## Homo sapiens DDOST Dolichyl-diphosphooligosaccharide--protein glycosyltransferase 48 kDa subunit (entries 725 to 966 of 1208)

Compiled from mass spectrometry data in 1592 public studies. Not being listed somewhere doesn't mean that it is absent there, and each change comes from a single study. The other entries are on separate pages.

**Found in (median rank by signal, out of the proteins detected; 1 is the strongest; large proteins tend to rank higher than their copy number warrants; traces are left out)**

* OCI-AML2 cells; #970 of 4400 (2 studies, 540 to 1400)
* A549-hACE2 cells (Homo sapiens with Severe acute respiratory syndrome coronavirus 2); #1200 of 6700 (1 study)
* HSB-2 cells; #840 of 3300 (1 study)
* temporal cortex; #1000 of 4800 (2 studies, 870 to 1200)
* oral squamous cell carcinoma tissue; #600 of 1700 (1 study)
* CCRF-CEM cells; #880 of 3600 (1 study)
* HGEK-16 gingival keratinocytes (Homo sapiens with Aggregatibacter aphrophilus); #850 of 3300 (1 study)
* intestine; #720 of 2400 (2 studies, 240 to 1200)
* thyroid; #650 of 1900 (3 studies, 530 to 740)
* T-ALL cells; #1000 of 4800 (2 studies, 870 to 1200)
* MCF7 and T47D cells; #1300 of 7400 (1 study)
* skeletal muscle; #750 of 2600 (12 studies, middle half 710 to 980)
* HPB-ALL cells; #850 of 3200 (1 study)
* P12-ICHIKAWA cells; #860 of 3300 (1 study)
* glomerulus; #650 of 1800 (4 studies, 380 to 890)
* colon submucosa/wall; #830 of 3000 (1 study)
* SQ20B cells; #860 of 3200 (1 study)
* hippocampal graft (Homo sapiens with Mus musculus); #1300 of 7600 (1 study)
* olfactory mucosa; #880 of 3300 (1 study)
* meninges; #800 of 2800 (2 studies, 360 to 1200)
* CD3+ T cells; #850 of 3100 (1 study)
* neutrophils; #820 of 2900 (5 studies, 660 to 1100)
* kidney tubulointerstitium; #1300 of 6800 (1 study)
* HFFF-TERT fibroblasts (Homo sapiens with Vaccinia virus); #1300 of 6900 (2 studies, 800 to 1800)
* HFFF-TERT fibroblasts; #1300 of 6900 (2 studies, 750 to 1800)
* RPTEC/TERT1 cells; #900 of 3300 (2 studies, 820 to 980)
* testis; #970 of 3900 (2 studies, 250 to 1700)
* umbilical artery; #350 of 500 (1 study)
* HCCLM3 cells; #1200 of 5800 (1 study)
* MOLT-16 cells; #910 of 3400 (1 study)
* IMR-32 cells; #890 of 3200 (1 study)
* hematopoietic stem cells; #940 of 3500 (1 study)
* Purkinje cells; #930 of 3400 (1 study)
* HPAC cells; #780 of 2400 (3 studies, 710 to 930)
* RT-112 cells; #820 of 2600 (2 studies, 390 to 1200)
* HGEK-16 gingival keratinocytes; #900 of 3100 (1 study)
* red blood cells; #380 of 550 (1 study)
* terminal ileum; #630 of 1500 (1 study)
* interventricular septum; #1200 of 5400 (1 study)
* naive B cells; #940 of 3300 (2 studies, 660 to 1200)
* trigeminal ganglion; #780 of 2300 (1 study)
* SCC13 cells; #1100 of 4400 (1 study)
* retina; #1000 of 4100 (2 studies, 960 to 1100)
* Hs 766T cells; #810 of 2400 (2 studies, 540 to 1100)
* kidney cortex; #920 of 3100 (3 studies, 270 to 1700)
* medulla-derived Silk-Ovarioids; #400 of 580 (1 study)
* heart; #980 of 3500 (4 studies, 660 to 1200)
* tumor; #1300 of 6200 (1 study)
* double-positive cells; #1300 of 5800 (1 study)
* KARPAS-45 cells; #980 of 3400 (1 study)
* T2 cells; #1200 of 4700 (1 study)
* melanoma tumor; #880 of 2700 (1 study)
* epidermis of skin equivalent; #1000 of 3700 (1 study)
* SUP-T1 cells; #880 of 2700 (2 studies, 820 to 950)
* ALL-SIL cells; #980 of 3300 (1 study)
* neurons; #1300 of 5800 (1 study)
* myocardium; #920 of 2800 (1 study)
* MD55A3 cells; #1500 of 7700 (1 study)
* NCI-H1568 cells; #1500 of 7200 (1 study)
* Kasumi-1 cells; #1200 of 4500 (2 studies, 310 to 2000)
* Caki-2 cells; #800 of 2100 (2 studies, 630 to 980)
* mammary gland; #540 of 950 (1 study)
* RC-K8 cells; #1600 of 7800 (1 study)
* SK-MEL-239 cells; #1200 of 4700 (1 study)
* JeKo-1 cells; #1400 of 5500 (1 study)
* prostate tumor xenograft; #720 of 1500 (1 study)
* HK-2 cells (Homo sapiens with Severe acute respiratory syndrome coronavirus 2); #1200 of 4300 (1 study)
* uterine fluid; #910 of 2400 (1 study)
* mitral valve; #1000 of 3000 (1 study)
* SW48 cells; #1100 of 3400 (1 study)
* GSC456 glioblastoma stem cells; #1600 of 7000 (1 study)
* nucleus pulposus; #540 of 830 (1 study)
* ileal surface epithelium; #620 of 1100 (1 study)
* imBMEP-A cells; #1100 of 3500 (1 study)
* umbilical cord blood; #890 of 2200 (1 study)
* ACHN cells; #1100 of 3400 (1 study)
* SUIT-2 cells; #920 of 2300 (2 studies, 910 to 920)
* heart left ventricle; #1100 of 3100 (5 studies, 690 to 1600)
* cerebellar white matter; #580 of 890 (1 study)
* HPDE cells; #980 of 2500 (1 study)
* pancreatic ductal adenocarcinoma cells; #740 of 1400 (1 study)
* neural stem cell spheroids; #1000 of 2600 (1 study)
* HEK293T cells (Homo sapiens with Severe acute respiratory syndrome coronavirus 2); #1400 of 5200 (1 study)
* K029A cells; #1600 of 6600 (1 study)
* outer annulus fibrosus; #780 of 1500 (1 study)
* pancreatic stroma; #920 of 2000 (1 study)
* leukocytes; #610 of 880 (1 study)
* cancer cell lines; #1700 of 6900 (2 studies, 1400 to 2000)
* NCI-H929 cells; #1900 of 8500 (1 study)
* sural nerve; #640 of 920 (1 study)
* SK-N-SH cells (Homo sapiens with Severe acute respiratory syndrome coronavirus 2); #1400 of 4600 (1 study)
* right atrium; #1500 of 5200 (2 studies, 970 to 2100)
* white matter; #1500 of 5200 (2 studies, 1300 to 1800)
* luminal progenitor cells; #1600 of 5800 (1 study)
* naive pluripotent stem cells; #1400 of 4300 (1 study)
* WM-266-4 cells; #1100 of 2500 (1 study)
* brainstem; #1400 of 4000 (1 study)
* AC16 cells (Homo sapiens with Severe acute respiratory syndrome coronavirus 2); #1500 of 4400 (1 study)
* placenta; #900 of 1600 (3 studies, 230 to 1100)
* skeletal muscle fibers; #1100 of 2200 (7 studies, 330 to 1800)
* fibroblasts (Homo sapiens with Murine respirovirus); #2000 of 7300 (1 study)
* surgical drain fluid; #960 of 1700 (1 study)
* SW480 and SW620 cells; #1400 of 3700 (1 study)
* SiHa cells (Homo sapiens with Human papillomavirus type 16); #1500 of 3900 (1 study)
* differentiated SH-SY5Y cells; #850 of 1300 (1 study)
* appendix; #1100 of 2000 (1 study)
* LNCaP-abl cells; #1000 of 1900 (1 study)
* spleen; #1400 of 3200 (1 study)
* low-grade serous ovarian carcinoma cell lines; #1800 of 5500 (1 study)
* embryoid bodies; #2000 of 7200 (1 study)
* pleura; #1800 of 5500 (1 study)
* intervertebral disc; #910 of 1400 (1 study)
* cerebral cortex; #1700 of 4600 (6 studies, 460 to 2100)
* H9 embryonic stem cells; #1700 of 4600 (1 study)
* seminal vesicle; #1100 of 1800 (1 study)
* cerebellum; #1600 of 3700 (5 studies, 1500 to 2400)
* HFFF-TERT fibroblasts (Homo sapiens with Human betaherpesvirus 5); #2200 of 7000 (2 studies, 1500 to 2900)
* premotor cortex; #1600 of 3700 (1 study)
* OCI-Ly1 cells; #2400 of 7900 (1 study)
* BT-474 cells; #2100 of 5800 (4 studies, 350 to 3900)
* prefrontal cortex; #2500 of 8500 (1 study)
* H1792 cells; #1500 of 2900 (1 study)
* HCA2 fibroblasts; #1200 of 2000 (1 study)
* tear fluid; #1600 of 3100 (3 studies, 1000 to 1800)
* renal proximal tubular epithelial cells (Homo sapiens with BK polyomavirus); #2500 of 7500 (1 study)
* renal proximal tubular epithelial cells; #2500 of 7500 (1 study)
* OCI cells; #1600 of 2900 (1 study)
* olfactory bulb; #1700 of 3300 (1 study)
* frontal lobe; #1600 of 3000 (1 study)
* type 2 skeletal muscle fibers; #1300 of 1900 (1 study)
* LM2 cells; #2600 of 7400 (1 study)
* hippocampus; #2000 of 4500 (4 studies, 1100 to 2700)
* JJN-3 cells; #2800 of 8400 (1 study)
* urothelial cells; #2700 of 7500 (1 study)
* urothelial cells (Homo sapiens with BK polyomavirus); #2700 of 7500 (1 study)
* anus; #1600 of 2600 (1 study)
* soleus muscle; #2300 of 4700 (2 studies, 800 to 3900)
* CA1 region of hippocampus; #2600 of 5300 (1 study)
* A431/CCKBR cells; #2100 of 3500 (1 study)
* frontal cortex; #2300 of 4100 (3 studies, 1400 to 3900)
* occipital cortex; #2300 of 3800 (1 study)
* NBL-S cells; #2300 of 3900 (1 study)
* motor cortex; #2000 of 3000 (1 study)
* entorhinal cortex; #2700 of 4800 (1 study)
* NLF cells; #2400 of 3600 (1 study)
* perirhinal cortex; #3000 of 4900 (1 study)
* temporal lobe; #2600 of 3800 (1 study)
* telencephalic organoids; #3700 of 5900 (1 study)

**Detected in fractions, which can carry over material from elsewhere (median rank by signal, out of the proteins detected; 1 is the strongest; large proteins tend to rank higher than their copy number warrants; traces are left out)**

* lung adenocarcinoma cell lines, membranes; #11 of 2200 (1 study)
* P493-6 cells, membranes; #14 of 2700 (1 study)
* HEK293T cells, REEP5-positive ER membrane vesicles; #27 of 3700 (1 study)
* Caco-2 cells, membranes; #35 of 2600 (1 study)
* myeloma plasma cells, cell surface; #33 of 2000 (1 study)
* SHEP21N cells, membranes; #44 of 3200 (1 study)
* MRC-5 cells, membranes; #48 of 2800 (1 study)
* glioblastoma cells, mitochondria-associated membranes; #88 of 7500 (1 study)
* fibroblasts, mitochondria-enriched membranes; #72 of 3100 (1 study)
* PNT2 cells, membranes; #73 of 3000 (1 study)
* myoblasts, membranes; #76 of 3000 (1 study)
* SH-SY5Y cells, extracellular neuromelanin-like granules; #66 of 1900 (1 study)
* rhabdomyosarcoma cells, membranes; #110 of 4500 (1 study)
* HepG2 cells, mitochondria; #70 of 1700 (1 study)
* MCF7 cells, nucleus; #57 of 980 (1 study)
* SK-BR-3 cells, membranes; #92 of 2500 (1 study)
* A549 cells, early endosomes (Homo sapiens with Influenza A virus); #160 of 7400 (1 study)
* IMR-90 cells, soluble fraction; #160 of 7100 (1 study)
* HEK293T cells, SEC61b-positive ER membrane vesicles; #82 of 1700 (1 study)
* IMR-90 cells, insoluble fraction; #180 of 7300 (1 study)
* NCCIT cells, membranes; #120 of 3400 (1 study)
* NB-EBC1 cells, plasma membrane; #150 of 5000 (1 study)
* HCT116 cells, mitochondria; #110 of 2700 (1 study)
* trophectoderm stem cells, nanovesicles; #99 of 2100 (1 study)
* HEK293T cells, microsomes; #180 of 6400 (1 study)
* lung, extracellular vesicles; #100 of 1800 (1 study)
* HEK293T cells, mitochondria; #130 of 2800 (2 studies, 81 to 170)
* K562 cells, mitochondria insoluble fraction; #130 of 2700 (1 study)
* NLF cells, plasma membrane; #160 of 4300 (1 study)
* fibroblasts, mitochondria; #120 of 2300 (1 study)
* HCT116 cells, membranes; #140 of 3100 (2 studies, 130 to 150)
* RPMI 8226 cells, cell surface; #140 of 2900 (2 studies, 77 to 200)
* CD138+ myeloma plasma cells, cell surface; #58 of 510 (1 study)
* IMR-5 cells, plasma membrane; #170 of 4500 (1 study)
* MM.1S cells, cell surface; #140 of 2900 (1 study)
* Kelly cells, plasma membrane; #150 of 3400 (1 study)
* metastatic melanoma tissue, extracellular vesicles; #210 of 6000 (1 study)
* foreskin fibroblasts, cytoplasm; #200 of 5900 (1 study)
* myeloma cell lines, cell surface; #80 of 850 (1 study)
* SH-SY5Y cells, cell surface; #130 of 2300 (1 study)
* engineered vascular tissue, ECM-enriched extract (guanidine); #250 of 7800 (1 study)
* liver, microsomes; #170 of 3800 (1 study)
* neuroblastoma xenograft, plasma membrane; #190 of 4300 (1 study)
* engineered vascular tissue, soluble extract; #270 of 8100 (1 study)
* A549 cells, late endosomes (Homo sapiens with Influenza A virus); #260 of 7200 (1 study)
* U2OS cells, mitochondria-enriched membranes; #190 of 3900 (1 study)
* iPSC-derived cardiac fibroblast matrix, decellularized extracellular matrix; #240 of 5700 (1 study)
* umbilical vein endothelial cells, mitochondria; #170 of 2900 (1 study)
* Ewing sarcoma xenograft tumors, plasma membrane (Homo sapiens with Mus musculus); #140 of 1800 (1 study)
* vascular smooth muscle cells, extracellular matrix; #70 of 480 (1 study)
* skin, amyloid fibril extract; #140 of 1900 (1 study)
* BV-173 cells, cell surface; #170 of 2500 (1 study)
* HEK293F cells, microsomes; #200 of 3500 (1 study)
* IMR-90 cells, lysosomes; #130 of 1300 (1 study)
* HEK293 cells, mitochondria; #190 of 2900 (7 studies, 39 to 450)
* MCF7 cells, membrane and organelle fraction; #150 of 1800 (1 study)
* NGP cells, plasma membrane; #260 of 5500 (1 study)
* retinal pigment epithelium, mitochondria-enriched fraction; #230 of 4100 (1 study)
* virions (Zaire ebolavirus with Homo sapiens); #210 of 3300 (1 study)
* LAPC-4 cells, extracellular vesicles; #280 of 5600 (1 study)
* PC-3 cells, membranes; #260 of 4600 (1 study)
* HEK293 cells, exported nanoparticle-condensate complexes; #190 of 2500 (1 study)
* SK-N-BE(2)-C cells, plasma membrane; #270 of 4900 (1 study)
* kidney organoids, cellular fraction; #250 of 4100 (1 study)
* virions (Human betaherpesvirus 5 with Homo sapiens); #190 of 2300 (2 studies, 180 to 200)
* kidney tubulointerstitium, cellular fraction; #180 of 2000 (1 study)
* SK-N-AS cells, plasma membrane; #260 of 4400 (1 study)
* HEK293T cells, lysosomes; #220 of 2700 (1 study)
* AMO-1 cells, cell surface; #210 of 2600 (3 studies, 91 to 220)
* induced pluripotent stem cells, mitochondria-enriched membranes; #240 of 3300 (1 study)
* brain microvascular endothelial cells, extracellular vesicles; #230 of 2900 (1 study)
* glomerulus, cellular fraction; #200 of 2300 (1 study)
* dermal fibroblasts, extracellular matrix; #160 of 1400 (1 study)
* DOK cells, migrasomes; #200 of 2300 (1 study)
* HAP1 cells, mitochondria; #230 of 2700 (1 study)
* gastric mucus, mucus; #140 of 970 (1 study)
* dermal fibroblasts, microfibrils; #73 of 270 (1 study)
* pancreatic cancer cell lines, nucleus; #240 of 2800 (1 study)
* U2OS cells, mitochondrial membranes; #280 of 3600 (1 study)
* THP-1 macrophages, lipid droplets; #180 of 1600 (1 study)
* BEAS-2B cells, cytoplasm; #290 of 3800 (1 study)
* fetal cortex cerebroids, soluble ECM fraction; #250 of 2800 (1 study)
* adipocytes, extracellular vesicles; #140 of 920 (1 study)
* liver, low-speed pellet; #300 of 3600 (1 study)
* HL-60 cells, nucleus; #220 of 1900 (1 study)
* HCT116 cells, nucleus; #290 of 3100 (4 studies, 150 to 650)
* BLaER1 cells, chromatin; #360 of 4800 (1 study)
* K562 cells, mitochondria soluble fraction; #240 of 2200 (1 study)
* brain tumor, extracellular matrix; #98 of 340 (1 study)
* SH-SY5Y cells, plasma membrane; #360 of 4600 (1 study)
* BEAS-2B cells, nucleus; #320 of 3600 (1 study)
* HT-1197 cells, amyloid fraction; #210 of 1500 (1 study)
* L363 cells, cell surface; #300 of 3000 (1 study)
* HEK293F cells, cytoplasm; #420 of 5700 (1 study)